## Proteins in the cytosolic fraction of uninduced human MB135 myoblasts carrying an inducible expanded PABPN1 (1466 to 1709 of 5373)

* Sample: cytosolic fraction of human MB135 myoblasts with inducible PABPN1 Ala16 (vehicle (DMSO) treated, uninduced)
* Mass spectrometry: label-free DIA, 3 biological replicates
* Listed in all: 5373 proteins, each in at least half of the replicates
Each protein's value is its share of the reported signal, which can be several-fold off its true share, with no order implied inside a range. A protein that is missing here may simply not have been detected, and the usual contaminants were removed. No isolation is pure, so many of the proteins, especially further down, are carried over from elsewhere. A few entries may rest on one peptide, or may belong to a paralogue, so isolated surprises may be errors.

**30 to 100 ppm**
Gene name	Name	Annotated in
ABCF3	ATP-binding cassette sub-family F member 3	
ABI1	Abl interactor 1	cytoplasm and nucleus
ACBD3	Golgi resident protein GCP60	Golgi and mitochondrion
ADAM10	Disintegrin and metalloproteinase domain-containing protein 10	cell membrane and Golgi
ADSS2	Adenylosuccinate synthetase isozyme 2	cytoplasm and mitochondrion
AGO2	Protein argonaute-2	cytoplasm and p-body
AP3S1	AP-3 complex subunit sigma-1	Golgi and cytoplasmic vesicle membrane
APPL1	DCC-interacting protein 13-alpha	early endosome membrane and nucleus
ARFGEF2/ARFGEF1	Brefeldin A-inhibited guanine nucleotide-exchange protein 2	cytoplasm and membrane
ARPIN	Arpin	cell projection and lamellipodium
ATP13A1	Endoplasmic reticulum transmembrane helix translocase	endoplasmic reticulum
ATXN2L	Ataxin-2-like protein	membrane and cytoplasm
AVL9	Late secretory pathway protein AVL9 homolog	recycling endosome and membrane
BAG2	BAG family molecular chaperone regulator 2	
BAG6	Large proline-rich protein BAG6	cytoplasm and cytosol
BCCIP	BRCA2 and CDKN1A-interacting protein	nucleus and cytoplasm
BOLA2	BolA-like protein 2	cytoplasm and nucleus
BPNT1	3'(2'),5'-bisphosphate nucleotidase 1	
BPNT2	Golgi-resident adenosine 3',5'-bisphosphate 3'-phosphatase	Golgi
BZW2	eIF5-mimic protein 1	cytoplasm
CAVIN4	Caveolae-associated protein 4	cytoplasm and myofibril
CBX3	Chromobox protein homolog 3	nucleus
CCDC50	Coiled-coil domain-containing protein 50	cytoplasm
CD47	Leukocyte surface antigen CD47	cell membrane
CDH15	Cadherin-15	cell membrane
CDIPT	CDP-diacylglycerol--inositol 3-phosphatidyltransferase	endoplasmic reticulum and cell membrane
CDS2	Phosphatidate cytidylyltransferase 2	endoplasmic reticulum
CERS2	Ceramide synthase 2	endoplasmic reticulum
CHP1	Calcineurin B homologous protein 1	nucleus and cytoplasm
CHURC1	Protein Churchill	
CLPTM1	Putative lipid scramblase CLPTM1	membrane
CLPX	ATP-dependent clpX-like chaperone, mitochondrial	mitochondrion
CNP	2',3'-cyclic-nucleotide 3'-phosphodiesterase	membrane and melanosome
COASY	Bifunctional coenzyme A synthase	cytoplasm and mitochondrion
COPG2/COPG1	Coatomer subunit gamma-2	cytoplasm and cytosol
COPS8	COP9 signalosome complex subunit 8	cytoplasm and nucleus
CORO6/CORO1C	Coronin-6	
CORO7	Coronin-7	Golgi and cytoplasmic vesicle
COX20	Cytochrome c oxidase assembly protein COX20, mitochondrial	mitochondrion
CPD	Carboxypeptidase D	cell membrane
CSK	Tyrosine-protein kinase CSK	cytoplasm and cell membrane
CSNK1A1	Casein kinase I isoform alpha	cytoplasm and cytoskeleton
CTBP1	C-terminal-binding protein 1	cytoplasm and nucleus
CTSC	Dipeptidyl peptidase 1	lysosome
CUL4B	Cullin-4B	cytoplasm and nucleus
CUL5	Cullin-5	nucleus
CUTA	Protein CutA	
CZIB	CXXC motif containing zinc binding protein	
DAG1	Dystroglycan 1	secreted and extracellular space
DAP3	Small ribosomal subunit protein mS29	mitochondrion
DCK	Deoxycytidine kinase	nucleus
DEK	Protein DEK	nucleus
DNAJA1	DnaJ homolog subfamily A member 1	membrane and cytoplasm
DNPEP	Aspartyl aminopeptidase	cytoplasm
DPY19L1	Protein C-mannosyl-transferase DPY19L1	endoplasmic reticulum
DUT	Deoxyuridine 5'-triphosphate nucleotidohydrolase, mitochondrial	nucleus and mitochondrion
DYNLL2	Dynein light chain 2, cytoplasmic	cytoplasm and cytoskeleton
DYSF/MYOF	Dysferlin	cell membrane and sarcolemma
ECHDC1	Ethylmalonyl-CoA decarboxylase	cytoplasm and cytosol
ECI1	Enoyl-CoA delta isomerase 1, mitochondrial	mitochondrion
ECPAS	Proteasome adapter and scaffold protein ECM29	endoplasmic reticulum and endosome
EDC4	Enhancer of mRNA-decapping protein 4	cytoplasm and p-body
EEA1	Early endosome antigen 1	cytoplasm and early endosome membrane
EEF1E1	Eukaryotic translation elongation factor 1 epsilon-1	cytoplasm and cytosol
EIF4G3	Eukaryotic translation initiation factor 4 gamma 3	
ELAVL1	ELAV-like protein 1	cytoplasm and nucleus
EMC2	ER membrane protein complex subunit 2	endoplasmic reticulum
ENDOD1	Endonuclease domain-containing 1 protein	secreted
EPN1	Epsin-1	cytoplasm and cell membrane
ERLIN1/ERLIN2	Erlin-1	endoplasmic reticulum
ERLIN2	Erlin-2	endoplasmic reticulum
EXOC4	Exocyst complex component 4	midbody and midbody ring
FAHD2A	Oxaloacetate tautomerase FAHD2A, mitochondrial	mitochondrion
FAM98B/FAM98A	Protein FAM98B	nucleus and cytoplasm
FBLN1	Fibulin-1	secreted and extracellular space
FDXR	NADPH:adrenodoxin oxidoreductase, mitochondrial	mitochondrion
FEN1	Flap endonuclease 1	nucleus and nucleolus
GALNT7	N-acetylgalactosaminyltransferase 7	Golgi
GAPVD1	GTPase-activating protein and VPS9 domain-containing protein 1	membrane and endosome
GBF1	Golgi-specific brefeldin A-resistance guanine nucleotide exchange factor 1	Golgi and endoplasmic reticulum
GFPT2	Glutamine--fructose-6-phosphate aminotransferase [isomerizing] 2	
GGCX	Vitamin K-dependent gamma-carboxylase	endoplasmic reticulum
GNPNAT1	Glucosamine 6-phosphate N-acetyltransferase	Golgi and endosome membrane
GTF3C5	General transcription factor 3C polypeptide 5	nucleus
HARS1	Histidine--tRNA ligase, cytoplasmic	cytoplasm
HDHD5	Haloacid dehalogenase-like hydrolase domain-containing 5	
HERC4	Probable E3 ubiquitin-protein ligase HERC4	cytoplasm and cytosol
HIP1	Huntingtin-interacting protein 1	cytoplasm and nucleus
HMGA1	High mobility group protein HMG-I/HMG-Y	nucleus and chromosome
HNMT	Histamine N-methyltransferase	cytoplasm
HNRNPH2	Heterogeneous nuclear ribonucleoprotein H2	nucleus and nucleoplasm
HP1BP3	Heterochromatin protein 1-binding protein 3	nucleus and chromosome
HSD17B11	Estradiol 17-beta-dehydrogenase 11	endoplasmic reticulum and lipid droplet
HSPA2	Heat shock-related 70 kDa protein 2	cytoplasm and cytoskeleton
HTRA1	Serine protease HTRA1	cell membrane and secreted
IDH3B	Isocitrate dehydrogenase [NAD] subunit beta, mitochondrial	mitochondrion
IGF2R	Cation-independent mannose-6-phosphate receptor	Golgi and endosome membrane
IMPA1	Inositol monophosphatase 1	cytoplasm
IPO9	Importin-9	cytoplasm and nucleus
ISOC1	Isochorismatase domain-containing protein 1	
KHDRBS3/KHDRBS1/KHDRBS2	KH domain-containing, RNA-binding, signal transduction-associated protein 3	nucleus
KIFBP	KIF-binding protein	cytoplasm and cytoskeleton
KLC2	Kinesin light chain 2	cytoplasm and cytoskeleton
KRTCAP2	Dolichyl-diphosphooligosaccharide--protein glycosyltransferase subunit KCP2	endoplasmic reticulum
LAMB2	Laminin subunit beta-2	secreted and extracellular space
LAMTOR1	Ragulator complex protein LAMTOR1	lysosome and late endosome membrane
LIMA1	LIM domain and actin-binding protein 1	cytoplasm and cell junction
LNPEP	Leucyl-cystinyl aminopeptidase	cell membrane and secreted
LRRFIP1	Leucine-rich repeat flightless-interacting protein 1	nucleus and cytoplasm
LSM2	U6 snRNA-associated Sm-like protein LSm2	nucleus
LSM3	U6 snRNA-associated Sm-like protein LSm3	nucleus
M6PR	Cation-dependent mannose-6-phosphate receptor	lysosome
MAGED2	Melanoma-associated antigen D2	
MAP2K1	Dual specificity mitogen-activated protein kinase kinase 1	cytoplasm and cytoskeleton
MGAT1	Alpha-1,3-mannosyl-glycoprotein 2-beta-N-acetylglucosaminyltransferase	Golgi and cytoplasm
MIX23	Protein MIX23	
MOB4	MOB-like protein phocein	cytoplasm and perinuclear region
MPRIP	Myosin phosphatase Rho-interacting protein	cytoplasm and cytoskeleton
MRPL11	Large ribosomal subunit protein uL11m	mitochondrion
MRPL19	Large ribosomal subunit protein bL19m	mitochondrion
MRPL37	Large ribosomal subunit protein mL37	mitochondrion
MRPL43	Large ribosomal subunit protein mL43	mitochondrion
MRPS16	Small ribosomal subunit protein bS16m	mitochondrion
MSH2	DNA mismatch repair protein Msh2	nucleus and chromosome
MT-ATP6	ATP synthase F(0) complex subunit a	mitochondrion
MTHFD1L	Monofunctional C1-tetrahydrofolate synthase, mitochondrial	mitochondrion
MYBPH	Myosin-binding protein H	
MYCBP	c-Myc-binding protein	cytoplasm and nucleus
MYG1	MYG1 exonuclease	nucleus and nucleoplasm
MYO3B	Myosin-IIIb	cytoplasm and cytoskeleton
NAPRT	Nicotinate phosphoribosyltransferase	cytoplasm and cytosol
NCBP1	Nuclear cap-binding protein subunit 1	nucleus and cytoplasm
NCK1	SH2/SH3 adapter protein NCK1	cytoplasm and endoplasmic reticulum
NDUFA13	NADH dehydrogenase [ubiquinone] 1 alpha subcomplex subunit 13	mitochondrion and nucleus
NDUFA2	NADH dehydrogenase [ubiquinone] 1 alpha subcomplex subunit 2	mitochondrion
NDUFAF2	NADH dehydrogenase [ubiquinone] 1 alpha subcomplex assembly factor 2	mitochondrion
NFIC/NFIX	Nuclear factor 1 C-type	nucleus
NPLOC4	Nuclear protein localization protein 4 homolog	cytoplasm and cytosol
NPTN	Neuroplastin	cell membrane and postsynaptic density
NRP1	Neuropilin-1	secreted and mitochondrion
NSUN2	RNA cytosine C(5)-methyltransferase NSUN2	nucleus and nucleolus
NT5DC3	5'-nucleotidase domain-containing protein 3	
NUCKS1	Nuclear ubiquitous casein and cyclin-dependent kinase substrate 1	nucleus and chromosome
NUDCD1	NudC domain-containing protein 1	cytoplasm and nucleus
NUDCD2	NudC domain-containing protein 2	chromosome and centromere
NUFIP2	FMR1-interacting protein NUFIP2	nucleus and cytoplasm
OVCA2	Esterase OVCA2	
OXCT1	Succinyl-CoA:3-ketoacid coenzyme A transferase 1, mitochondrial	mitochondrion
PAK1/PAK2	Serine/threonine-protein kinase PAK 1	cytoplasm and cell junction
PARVB/PARVA	Beta-parvin	cell junction and focal adhesion
PBDC1	Protein PBDC1	
PBRM1	Protein polybromo-1	nucleus
PDXDC1	Pyridoxal-dependent decarboxylase domain-containing protein 1	
PFDN2	Prefoldin subunit 2	nucleus and cytoplasm
PGAM5	Serine/threonine-protein phosphatase PGAM5, mitochondrial	mitochondrion
PITRM1	Presequence protease, mitochondrial	mitochondrion
PLA2G15	Lysosomal phospholipase A and acyltransferase	lysosome and secreted
PMPCB	Mitochondrial-processing peptidase subunit beta	mitochondrion
PNPO	Pyridoxine-5'-phosphate oxidase	
POLR1G	DNA-directed RNA polymerase I subunit RPA34	nucleus and nucleolus
POR	NADPH--cytochrome P450 reductase	endoplasmic reticulum
PPM1F	Protein phosphatase 1F	
PPME1	Protein phosphatase methylesterase 1	
PPP2R2A	Serine/threonine-protein phosphatase 2A 55 kDa regulatory subunit B alpha isoform	
PRKRA	Interferon-inducible double-stranded RNA-dependent protein kinase activator A	cytoplasm and perinuclear region
PRRC1	Protein PRRC1	Golgi and cytoplasm
PTMA	Prothymosin alpha	nucleus
QDPR	Dihydropteridine reductase	
RAB11FIP5	Rab11 family-interacting protein 5	cytoplasm and recycling endosome membrane
RAP2A/RAP2B/RAP2C	Ras-related protein Rap-2a	midbody and cell projection
RBM3	RNA-binding protein 3	nucleus and cytoplasm
RBM39	RNA-binding protein 39	nucleus
RCN2	Reticulocalbin-2	endoplasmic reticulum
RDH5	Retinol dehydrogenase 5	endoplasmic reticulum
RMDN1	Regulator of microtubule dynamics protein 1	cytoplasm and cytoskeleton
RNASEH2A	Ribonuclease H2 subunit A	nucleus
RPA1	Replication protein A 70 kDa DNA-binding subunit	nucleus and pml body
RPL8	Large ribosomal subunit protein uL2	cytoplasm
RPS29	Small ribosomal subunit protein uS14	cytoplasm and cytosol
RRM1	Ribonucleoside-diphosphate reductase large subunit	cytoplasm
SCAMP4	Secretory carrier-associated membrane protein 4	membrane
SEC11A	Signal peptidase complex catalytic subunit SEC11A	endoplasmic reticulum
SEC24D	Protein transport protein Sec24D	cytoplasmic vesicle and copii-coated vesicle membrane
SERPINB1	Leukocyte elastase inhibitor	secreted and cytoplasm
SF3B3	Splicing factor 3B subunit 3	nucleus
SIRT2	NAD-dependent protein deacetylase sirtuin-2	nucleus and cytoplasm
SLC37A4	Glucose-6-phosphate exchanger SLC37A4	endoplasmic reticulum
SLC4A7	Sodium bicarbonate cotransporter 3	basolateral cell membrane and apical cell membrane
SLK	STE20-like serine/threonine-protein kinase	cytoplasm
SMC4	Structural maintenance of chromosomes protein 4	nucleus and cytoplasm
SNAP23	Synaptosomal-associated protein 23	cell membrane and synapse
SNAP29	Synaptosomal-associated protein 29	cytoplasm and Golgi
SNAP91/PICALM	Clathrin coat assembly protein AP180	cell membrane and membrane
SNRPF	Small nuclear ribonucleoprotein F	cytoplasm and cytosol
SNTB2	Beta-2-syntrophin	membrane and cytoplasmic vesicle
SORBS3	Vinexin	cell junction and cytoplasm
SPTAN1	Spectrin alpha chain, non-erythrocytic 1	cytoplasm and cytoskeleton
SPTBN1	Spectrin beta chain, non-erythrocytic 1	cytoplasm and cytoskeleton
SPTLC1	Serine palmitoyltransferase 1	endoplasmic reticulum
SRP72	Signal recognition particle subunit SRP72	cytoplasm and endoplasmic reticulum
SRRM2	Serine/arginine repetitive matrix protein 2	nucleus
SSBP1	Single-stranded DNA-binding protein, mitochondrial	mitochondrion
STAM	Signal transducing adapter molecule 1	cytoplasm and early endosome membrane
STAT3	Signal transducer and activator of transcription 3	cytoplasm and nucleus
STIM1	Stromal interaction molecule 1	cell membrane and endoplasmic reticulum
STING1	Stimulator of interferon genes protein	endoplasmic reticulum and cytoplasm
STX4	Syntaxin-4	cell membrane and cell projection
SUN2	SUN domain-containing protein 2	nucleus and endosome membrane
TAP1	Antigen peptide transporter 1	endoplasmic reticulum
TBL1XR1	F-box-like/WD repeat-containing protein TBL1XR1	nucleus
TFAM	Transcription factor A, mitochondrial	mitochondrion
TGFB1I1	Transforming growth factor beta-1-induced transcript 1 protein	cell junction and focal adhesion
THOP1	Thimet oligopeptidase	cytoplasm
THY1	Thy-1 membrane glycoprotein	cell membrane
TIMM13	Mitochondrial import inner membrane translocase subunit Tim13	mitochondrion
TIMM44	Mitochondrial import inner membrane translocase subunit TIM44	mitochondrion
TM9SF2	Transmembrane 9 superfamily member 2	endosome membrane and Golgi
TMED4	Transmembrane emp24 domain-containing protein 4	endoplasmic reticulum
TMEM230	Transmembrane protein 230	membrane and Golgi
TMX4	Thioredoxin-related transmembrane protein 4	nucleus and endoplasmic reticulum
TNPO3	Transportin-3	nucleus and cytoplasm
TOLLIP	Toll-interacting protein	cytoplasm and endosome
TOR1AIP1	Torsin-1A-interacting protein 1	nucleus
TRNT1	CCA tRNA nucleotidyltransferase 1, mitochondrial	mitochondrion and cytoplasm
TSFM	Elongation factor Ts, mitochondrial	mitochondrion
TUBG1/TUBG2	Tubulin gamma-1 chain	cytoplasm and cytoskeleton
TXNIP	Thioredoxin-interacting protein	cytoplasm and nucleus
UBAP2L	Ubiquitin-associated protein 2-like	nucleus and chromosome
UBQLN2/UBQLN1	Ubiquilin-2	cytoplasm and nucleus
UBTF	Nucleolar transcription factor 1	nucleus and nucleolus
UBXN1	UBX domain-containing protein 1	cytoplasm
UFC1	Ubiquitin-fold modifier-conjugating enzyme 1	
UTP18	U3 small nucleolar RNA-associated protein 18 homolog	nucleus and nucleolus
VBP1	Prefoldin subunit 3	cytoplasm and nucleus
VPS25	Vacuolar protein-sorting-associated protein 25	cytoplasm and endosome membrane
VPS4A	Vacuolar protein sorting-associated protein 4A	late endosome membrane and midbody
VTA1	Vacuolar protein sorting-associated protein VTA1 homolog	cytoplasm and endosome membrane
WASF2	Actin-binding protein WASF2	cytoplasm and cytoskeleton
WASHC5	WASH complex subunit 5	cytoplasm and cytosol
WDFY1	WD repeat and FYVE domain-containing protein 1	early endosome
WRNIP1	ATPase WRNIP1	nucleus and cytoplasm
YTHDF3	YTH domain-containing family protein 3	cytoplasm and cytosol
ZNF638	Zinc finger protein 638	nucleus
ZRANB2	Zinc finger Ran-binding domain-containing protein 2	nucleus